# hspa9 (Stress-70 protein, mitochondrial), Danio rerio [Q5XJ12]

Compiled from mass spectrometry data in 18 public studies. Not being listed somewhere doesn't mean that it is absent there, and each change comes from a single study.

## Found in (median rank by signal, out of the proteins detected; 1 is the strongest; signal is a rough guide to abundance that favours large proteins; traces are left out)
  sperm — no. 46 of 4700 (1 study)
  PAC2 cells — no. 70 of 6400 (1 study)
  ventricle — no. 110 of 5000 (1 study)
  atrium — no. 120 of 5300 (1 study)
  larva — no. 190 of 3700 (2 studies, 180 to 200)
  embryo — no. 110 of 1000 (2 studies, 37 to 180)
  eye — no. 220 of 2700 (1 study)
  testis — no. 150 of 1100 (1 study)
  heart — no. 160 of 1200 (1 study)
  larval trunk — no. 380 of 5700 (1 study)
  liver — no. 310 of 3000 (2 studies, 260 to 350)
  endothelial cells — no. 270 of 2000 (1 study)
  heart atrium — no. 200 of 830 (1 study)
  heart ventricle — no. 170 of 440 (1 study)
  gastrointestinal tract — no. 420 of 1700 (1 study)
  tectum and habenula — no. 360 of 720 (1 study)
  medulla oblongata — no. 380 of 580 (1 study)

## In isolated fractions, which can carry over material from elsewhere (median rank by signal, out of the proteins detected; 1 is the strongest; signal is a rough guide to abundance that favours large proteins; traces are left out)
  retina photoreceptors, outer segments — no. 68 of 1000 (1 study)
  skeletal muscle, mitochondria — no. 110 of 1100 (1 study)

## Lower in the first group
  zebrafish PAC2 embryonic cell line cultured cells | day 28 (late stationary phase) vs day 4 (early exponential phase) | 2x (n=3)
  zebrafish PAC2 embryonic cell line cultured cells | day 18 (early stationary phase) vs day 7 (mid-exponential phase) | 1.9x (n=3)

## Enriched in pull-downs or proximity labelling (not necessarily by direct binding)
  BONCAT (DBCO-agarose click) pull-downs from whole zebrafish larvae | AHA-labeled (12 h, day) vs unlabeled control | 7.5x (n=3)
  BONCAT (DBCO-agarose click) pull-downs from whole zebrafish larvae | AHA-labeled (12 h, night) vs unlabeled control | 13x (n=3)